THI1-2 Thiamine thiazole synthase 2, chloroplastic in Zea mays [Q41739]

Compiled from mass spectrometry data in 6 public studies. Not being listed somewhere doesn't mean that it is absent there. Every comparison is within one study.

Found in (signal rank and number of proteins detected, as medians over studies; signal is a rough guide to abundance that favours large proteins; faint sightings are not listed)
- leaf  rank 370 of 1400 (2 studies, 180 to 560)
- root  rank 420 of 1600 (2 studies, 240 to 600)
- leaf (Zea mays with Bipolaris maydis)  rank 320 of 680 (1 study)
- root (Zea mays with Herbaspirillum seropedicae)  rank 540 of 1000 (1 study)

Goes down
- drought (10 days) vs well-watered, in inbred B73 [RuBisCO-depleted leaf extracts of maize inbred B73]: 7-fold (n=3)
- PEG osmotic stress vs control in sensitive line [leaves of popcorn maize seedlings of the osmotic-sensitive inbred line 1877-3]: 1.7-fold (n=3)